# TPRKB, Uncharacterized protein, Gallus gallus

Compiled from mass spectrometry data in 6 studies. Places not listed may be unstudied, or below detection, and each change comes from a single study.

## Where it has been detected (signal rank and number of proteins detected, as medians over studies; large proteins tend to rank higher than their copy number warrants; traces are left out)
midbrain — #1900 of 5800 (1 study)
DT40 cells — #1900 of 4100 (1 study)
brain — #2700 of 6300 (1 study)
chondrogenic micromass culture — #2700 of 5900 (1 study)
liver — #2600 of 5300 (1 study)

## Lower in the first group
day 15 vs day 1 of chondrogenic culture — chondrogenic micromass cultures from chicken embryonic limb bud chondroprogenitor cells — 2.9× (n=3)
day 6 vs day 1 of chondrogenic culture — chondrogenic micromass cultures from chicken embryonic limb bud chondroprogenitor cells — 2.5× (n=3)

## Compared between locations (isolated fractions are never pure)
migrasomes (collagen) vs cell body — Gallus gallus embryo cells — 1.8× lower (n=3)
migrasomes (trypsin) vs cell body — Gallus gallus embryo cells — 1.9× lower (n=2)